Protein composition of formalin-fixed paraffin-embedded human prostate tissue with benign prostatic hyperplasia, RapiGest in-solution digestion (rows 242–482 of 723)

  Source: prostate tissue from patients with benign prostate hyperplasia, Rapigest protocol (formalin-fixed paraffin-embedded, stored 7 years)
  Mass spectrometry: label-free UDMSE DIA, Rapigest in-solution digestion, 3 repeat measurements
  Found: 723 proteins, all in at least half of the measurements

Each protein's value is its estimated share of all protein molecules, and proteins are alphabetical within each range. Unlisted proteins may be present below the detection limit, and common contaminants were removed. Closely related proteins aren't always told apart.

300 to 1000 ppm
Alpha-1B-glycoprotein (A1BG); Alpha-2-macroglobulin (A2M); Actin-related protein 2 (ACTR2); Actin-related protein 3 (ACTR3); Anterior gradient protein 2 homolog (AGR2); Adenosylhomocysteinase (AHCY); Alpha-2-HS-glycoprotein (AHSG); Adenylate kinase isoenzyme 1 (AK1); Aldo-keto reductase family 1 member A1 (AKR1A1); Aldehyde dehydrogenase 1A1 (ALDH1A1); Aldehyde dehydrogenase, mitochondrial (ALDH2); 4-trimethylaminobutyraldehyde dehydrogenase (ALDH9A1); Protein AMBP (AMBP); Annexin A11 (ANXA11); Annexin A3 (ANXA3); Beta-2-glycoprotein 1 (APOH); ADP-ribosylation factor 4 (ARF4); Rho GTPase-activating protein 1 (ARHGAP1); Rho GDP-dissociation inhibitor 1 (ARHGDIA).
Actin-related protein 2/3 complex subunit 4 (ARPC4); Sarcoplasmic/endoplasmic reticulum calcium ATPase 2 (ATP2A2); ATP synthase peripheral stalk subunit OSCP, mitochondrial (ATP5PO); Basal cell adhesion molecule (BCAM); Carbonic anhydrase 1 (CA1); Calmodulin (CALM1); Calreticulin (CALR); Calnexin (CANX); Calpain-1 catalytic subunit (CAPN1); Catalase (CAT); Carbonyl reductase [NADPH] 1 (CBR1); Carbonyl reductase [NADPH] 3 (CBR3); T-complex protein 1 subunit beta (CCT2); T-complex protein 1 subunit gamma (CCT3); T-complex protein 1 subunit delta (CCT4); T-complex protein 1 subunit zeta (CCT6A); T-complex protein 1 subunit theta (CCT8); CD9 antigen (CD9); Cell division control protein 42 homolog (CDC42).
Complement factor B (CFB); Complement factor H (CFH); Cofilin-2 (CFL2); Cytoskeleton-associated protein 4 (CKAP4); Creatine kinase M-type (CKM); Chloride intracellular channel protein 1 (CLIC1); Chymase (CMA1); UMP-CMP kinase (CMPK1); 2',3'-cyclic-nucleotide 3'-phosphodiesterase (CNP); Contactin-associated protein-like 4 (CNTNAP4); Collagen alpha-1(XV) chain (COL15A1); Collagen alpha-1(III) chain (COL3A1); Collagen alpha-1(IV) chain (COL4A1); Coronin-1A (CORO1A); Coronin-1B (CORO1B); Copine-2 (CPNE2); Rootletin (CROCC); Quinone oxidoreductase (CRYZ); Cathepsin B (CTSB).
Cathepsin D (CTSD); Cathepsin G (CTSG); L-xylulose reductase (DCXR); Dolichyl-diphosphooligosaccharide--protein glycosyltransferase 48 kDa subunit (DDOST); Probable ATP-dependent RNA helicase DDX17 (DDX17); ATP-dependent RNA helicase DDX18 (DDX18); Spliceosome RNA helicase DDX39B (DDX39B); Dehydrogenase/reductase SDR family member 7 (DHRS7); ATP-dependent RNA helicase A (DHX9); Dihydrolipoyllysine-residue succinyltransferase component of 2-oxoglutarate dehydrogenase complex, mitochondrial (DLST); Dipeptidyl peptidase 4 (DPP4); Enoyl-CoA hydratase, mitochondrial (ECHS1); Elongation factor 1-delta (EEF1D); Elongation factor 1-gamma (EEF1G); EGF-containing fibulin-like extracellular matrix protein 1 (EFEMP1); EH domain-containing protein 1 (EHD1); Eukaryotic translation initiation factor 4H (EIF4H); Gamma-enolase (ENO2); Beta-enolase (ENO3).
Epoxide hydrolase 1 (EPHX1); Endoplasmic reticulum-Golgi intermediate compartment protein 1 (ERGIC1); S-formylglutathione hydrolase (ESD); Ezrin (EZR); Fatty acid-binding protein, heart (FABP3); Fibulin-5 (FBLN5); Fructose-1,6-bisphosphatase 1 (FBP1); Fermitin family homolog 2 (FERMT2); Peptidyl-prolyl cis-trans isomerase FKBP1A (FKBP1A); Far upstream element-binding protein 1 (FUBP1); RNA-binding protein FUS (FUS); Frizzled-6 (FZD6); GRIP and coiled-coil domain-containing protein 2 (GCC2); Rab GDP dissociation inhibitor alpha (GDI1); Golgi-associated plant pathogenesis-related protein 1 (GLIPR2); Lactoylglutathione lyase (GLO1); Glutamate dehydrogenase 1, mitochondrial (GLUD1); Guanine nucleotide-binding protein G(i) subunit alpha-2 (GNAI2); Guanine nucleotide-binding protein G(I)/G(S)/G(T) subunit beta-1 (GNB1).
Guanine nucleotide-binding protein G(I)/G(S)/G(T) subunit beta-2 (GNB2); Trifunctional enzyme subunit alpha, mitochondrial (HADHA); Trifunctional enzyme subunit beta, mitochondrial (HADHB); Hemoglobin subunit delta (HBD); HLA class I histocompatibility antigen, A alpha chain (HLA-A); High mobility group protein B1 (HMGB1); Heterogeneous nuclear ribonucleoprotein A3 (HNRNPA3); Heterogeneous nuclear ribonucleoprotein F (HNRNPF); Heterogeneous nuclear ribonucleoprotein H (HNRNPH1); Heterogeneous nuclear ribonucleoprotein L (HNRNPL); Heterochromatin protein 1-binding protein 3 (HP1BP3); Peroxisomal multifunctional enzyme type 2 (HSD17B4); Putative heat shock protein HSP 90-beta 2 (HSP90AB2P); Stress-70 protein, mitochondrial (HSPA9); Heat shock protein beta-6 (HSPB6); 10 kDa heat shock protein, mitochondrial (HSPE1); Hypoxia up-regulated protein 1 (HYOU1); Immunoglobulin heavy constant mu (IGHM); Immunoglobulin lambda variable 1-47 (IGLV1-47).
Immunoglobulin lambda variable 3-21 (IGLV3-21); Interleukin enhancer-binding factor 3 (ILF3); Ras GTPase-activating-like protein IQGAP1 (IQGAP1); Integrin alpha-5 (ITGA5); Integrin beta-1 (ITGB1); Histone acetyltransferase KAT8 (KAT8); Kinesin heavy chain isoform 5A (KIF5A); Keratin, type II cytoskeletal 7 (KRT7); Plastin-2 (LCP1); LIM domain-binding protein 3 (LDB3); Galectin-3-binding protein (LGALS3BP); Lamin-B2 (LMNB2); Core histone macro-H2A.1 (MACROH2A1); Amine oxidase [flavin-containing] A (MAOA); Amine oxidase [flavin-containing] B (MAOB); Mitogen-activated protein kinase 1 (MAPK1); Mitogen-activated protein kinase 14 (MAPK14); Cell surface glycoprotein MUC18 (MCAM); Microfibrillar-associated protein 2 (MFAP2).
Microtubule-associated tumor suppressor candidate 2 (MTUS2); Myosin-10 (MYH10); Myosin-4 (MYH4); Myosin-7 (MYH7); Myosin-7B (MYH7B); Myosin regulatory light chain 12A (MYL12A); Unconventional myosin-Ic (MYO1C); N-acetylneuraminate-9-phosphate synthase (NANS); Nucleolin (NCL); Protein NDRG1 (NDRG1); Nucleoside diphosphate kinase B (NME2); Non-POU domain-containing octamer-binding protein (NONO); NPC intracellular cholesterol transporter 2 (NPC2); Nuclear mitotic apparatus protein 1 (NUMA1); Alpha-1-acid glycoprotein 1 (ORM1); Immunoglobulin mu heavy chain (P0DOX6); Alpha-parvin (PARVA); Programmed cell death protein 4 (PDCD4); Protein disulfide-isomerase A4 (PDIA4).
Protein disulfide-isomerase A6 (PDIA6); PDZ and LIM domain protein 3 (PDLIM3); ATP-dependent 6-phosphofructokinase, platelet type (PFKP); 6-phosphogluconate dehydrogenase, decarboxylating (PGD); Phosphoglucomutase-1 (PGM1); Prohibitin 1 (PHB1); Prohibitin-2 (PHB2); Protein PIMREG (PIMREG); Plasminogen (PLG); Thioredoxin-dependent peroxide reductase, mitochondrial (PRDX3); Peroxiredoxin-5, mitochondrial (PRDX5); Glucosidase 2 subunit beta (PRKCSH); Peripherin (PRPH); Proteasome subunit beta type-1 (PSMB1); Parathymosin (PTMS); Transcriptional activator protein Pur-alpha (PURA); Glycogen phosphorylase, brain form (PYGB); Glycogen phosphorylase, liver form (PYGL); Ras-related protein Rab-10 (RAB10).
Ras-related protein Rab-2A (RAB2A); Ras-related protein Rab-7a (RAB7A); Retinol dehydrogenase 11 (RDH11); Transforming protein RhoA (RHOA); Large ribosomal subunit protein uL5 (RPL11); Large ribosomal subunit protein uL11 (RPL12); Large ribosomal subunit protein eL13 (RPL13); Large ribosomal subunit protein eL14 (RPL14); Large ribosomal subunit protein eL18 (RPL18); Large ribosomal subunit protein eL20 (RPL18A); Large ribosomal subunit protein eL24 (RPL24); Large ribosomal subunit protein eL30 (RPL30); Large ribosomal subunit protein eL31 (RPL31); Large ribosomal subunit protein uL30 (RPL7); Large ribosomal subunit protein eL8 (RPL7A); Large ribosomal subunit protein uL2 (RPL8); Dolichyl-diphosphooligosaccharide--protein glycosyltransferase subunit 1 (RPN1); Small ribosomal subunit protein uS17 (RPS11); Small ribosomal subunit protein uS15 (RPS13).
Small ribosomal subunit protein uS9 (RPS16); Small ribosomal subunit protein eS28 (RPS28); Small ribosomal subunit protein uS3 (RPS3); Small ribosomal subunit protein eS1 (RPS3A); Small ribosomal subunit protein eS7 (RPS7); Small ribosomal subunit protein eS8 (RPS8); Small ribosomal subunit protein uS4 (RPS9); Ras-related protein R-Ras (RRAS); Protein S100-A6 (S100A6); Protein S100-A8 (S100A8); Lysosome membrane protein 2 (SCARB2); Septin-2 (SEPTIN2); Septin-7 (SEPTIN7); Serpin B6 (SERPINB6); Antithrombin-III (SERPINC1); Serpin H1 (SERPINH1); Protein SET (SET); Adapter SH3BGRL (SH3BGRL); ADP/ATP translocase 1 (SLC25A4).
ADP/ATP translocase 2 (SLC25A5); Small nuclear ribonucleoprotein Sm D1 (SNRPD1); Superoxide dismutase [Mn], mitochondrial (SOD2); Sorbin and SH3 domain-containing protein 2 (SORBS2); Serine/arginine-rich splicing factor 1 (SRSF1); Serine/arginine-rich splicing factor 4 (SRSF4); Serine/arginine-rich splicing factor 8 (SRSF8); Putative protein FAM10A4 (ST13P4); Activated RNA polymerase II transcriptional coactivator p15 (SUB1); Transgelin-2 (TAGLN2); Transaldolase (TALDO1); T-complex protein 1 subunit alpha (TCP1); Tubulointerstitial nephritis antigen-like (TINAGL1); Voltage-gated monoatomic cation channel TMEM109 (TMEM109); Tensin-1 (TNS1); Transthyretin (TTR); Tubulin alpha-1A chain (TUBA1A); Tubulin beta-1 chain (TUBB1); Thioredoxin domain-containing protein 5 (TXNDC5).
Ubiquitin-like modifier-activating enzyme 1 (UBA1); UDP-glucose 6-dehydrogenase (UGDH); Cytochrome b-c1 complex subunit 1, mitochondrial (UQCRC1); Cytochrome b-c1 complex subunit 2, mitochondrial (UQCRC2); Synaptic vesicle membrane protein VAT-1 homolog (VAT1); Non-selective voltage-gated ion channel VDAC1 (VDAC1); Non-selective voltage-gated ion channel VDAC2 (VDAC2); 14-3-3 protein beta/alpha (YWHAB); Zyxin (ZYX).

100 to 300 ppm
ADP-ribosylation factor 1 (ARF1); Prothrombin (F2); Protein Niban 1 (NIBAN1); RNA-splicing ligase RtcB homolog (RTCB).